# B2R6V9, Coagulation factor XIII A chain, Homo sapiens

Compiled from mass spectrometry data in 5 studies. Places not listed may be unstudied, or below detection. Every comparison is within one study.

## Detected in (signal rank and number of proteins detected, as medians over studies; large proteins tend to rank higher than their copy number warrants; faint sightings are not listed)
mitral valve	#360 of 780 (1 study)
macrophages	#920 of 3900 (1 study)
blood platelets	#1600 of 4100 (1 study)
craniopharyngioma	#2500 of 5300 (1 study)

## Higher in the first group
human macrophages cultured on type I collagen | M2a vs M1 polarization, both in 2D culture | 11× (n=2)
human macrophages cultured on type I collagen | M2a vs M1 polarization, both in 3D collagen gel | 24× (n=2)

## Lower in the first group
surgically resected breast tissue from patients with triple-negative breast cancer | triple-negative breast tumor vs matched adjacent non-tumor tissue | 1.9× (n=9)